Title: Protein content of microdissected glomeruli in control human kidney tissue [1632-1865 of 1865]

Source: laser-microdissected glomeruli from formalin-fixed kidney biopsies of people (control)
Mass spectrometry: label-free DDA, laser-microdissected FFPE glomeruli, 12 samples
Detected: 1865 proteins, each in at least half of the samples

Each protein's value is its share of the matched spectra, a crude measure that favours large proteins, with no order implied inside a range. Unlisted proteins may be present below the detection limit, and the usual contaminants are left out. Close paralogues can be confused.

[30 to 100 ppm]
ACAD9; ACBD3; ACSF2; ACSL1/ACSL6/ACSL5; AIMP2; AIP; ALDH5A1; ANK1; ANKFY1; ANP32B; APOC2; ARF5; ARHGEF16; ARL6IP6.
ATP6V0D1; AZU1; BAG3; BAIAP2; BHMT2; BTF3L4; BUB3; BZW1; CACNA2D1; CAMP; CCDC158; CD99L2; CHCHD2P9/CHCHD2; CHMP2A.
CISD1; CNPY2; COL21A1; COPE; CORO7; CPQ; CSDE1; CSK; CXADR; CYBRD1; DAD1; DCTD; DCTN4; DHRS4L1/DHRS4L2/DHRS4.
DLG1; DOCK5; DUT; ECHDC3; ECM1; ECPAS; EDF1; EFEMP1; EFTUD2; EIF2AK2; EIF3G; EIF3J; EIF4G2; EIF5.
ELANE; ELOC; EML3; ENSA/ARPP19; ERMP1; ERO1B/ERO1A; ETF1; FARSA; FARSB; FKBP9; GAA; GAK; GCDH; GIMAP7.
GK2; GNG11/GNGT1; GNPDA1; GPS1; HEBP2; HGS; HLA-DPB1; HNMT; HOOK3; HSD17B11; HSD17B8; IFI16/PYHIN1; IGFALS; IGHV1-69D/IGHV1-3/IGHV1-69/….
IGHV3-23/IGHV3-30/IGHV3-30-5; IGLV1-44/IGLV1-47; IPO5; IPO7; ISOC1; LCMT1; LMAN2; LRRC59; LRRFIP1/LRRFIP2; LUC7L3; LYPLAL1; MAT2A/MAT1A; MAT2B; MOB1B/MOB1A.
MPDZ; MRPL12; MTSS2; NDUFA5; NDUFA6; NDUFB8; NDUFS4; NDUFS7; NIF3L1; NPR1; NUDC; OCIAD1; PAICS; PAK3/PAK1/PAK2.
PALM; PCDH1; PCYT2; PDAP1; PDCD5; PFDN5; PLAA; PLEKHO2; PPFIBP1/PPFIBP2; PRELP; PREP; PRH1; PRPF31; PRPSAP2/PRPSAP1.
PTGDS; PTPN11; PTRHD1; PUF60; RAB13; RAB8B; RAP2B; RAPGEF3; RARRES2; RBP5; RCN1; RCN2; RDH14; RECQL.
RPA1; RPL37AP8/RPL37A; RPL38; RPS15; RTCA; SCAMP1; SCP2; SERPINA5; SERPINF2; SH3GL1/SH3GL2; SHMT2; SLC27A3; SLC2A1; SLC3A2.
SNRPA; SNRPF; SPP2; SPTBN4; SRP68; SRRM2; SRSF9; STMN1/STMN2/STMN4; STXBP1; SUGT1; SYNE2; SYNGR2; TBCEL; TCEAL5/TCEAL6/TCEAL3.
TIMM50; TM9SF2; TM9SF3; TSC22D2/TSC22D1/TSC22D3; TSPO; UBAP2L; UBE2I; UBTF; UFL1; UGDH; UGT2B11/UGT2B4/UGT2A1/…; UNC45A; VAV2; VDAC3.
WASHC2A/WASHC2C; WASHC4; XPNPEP1; ZC3HAV1.

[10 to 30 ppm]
ADPRS; AGFG1; ARL1; ATL1; ATP5MC1/ATP5MC3/ATP5MC2; CAPG; CD46; CDC42EP4; CDKN1B; CHP1; CTSA; CTSC; DOCK6; DPY30; DYNC1I1/TTN; EXOC8; FBL; FECH; FKBP4; GLYR1; GPC6; GRN; HIP1R.
HS1BP3; IGKV4-1; KGD4; LAMTOR4; LXN; MAGT1; MARCKSL1; MGP; NME1; NUBP2; NUMB; PFDN6; PSPC1; RNPS1; RPA2; SEC23B; SF3B4; SF3B6; SNU13; STARD9; TNFAIP2; TRIP10; TUBA1C.
UBE2L6; WASHC5.